infB – Translation initiation factor IF-2, Proteus mirabilis

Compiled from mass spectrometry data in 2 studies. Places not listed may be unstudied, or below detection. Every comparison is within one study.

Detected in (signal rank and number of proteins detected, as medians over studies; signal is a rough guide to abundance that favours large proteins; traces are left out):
cultured cells | #35 of 1700 (1 study)
biofilm (Proteus mirabilis with Escherichia coli) | #330 of 5300 (1 study)
biofilm (Proteus mirabilis with Escherichia coli with Enterococcus faecalis) | #350 of 5700 (1 study)
biofilm (Proteus mirabilis with Enterococcus faecalis) | #340 of 5000 (1 study)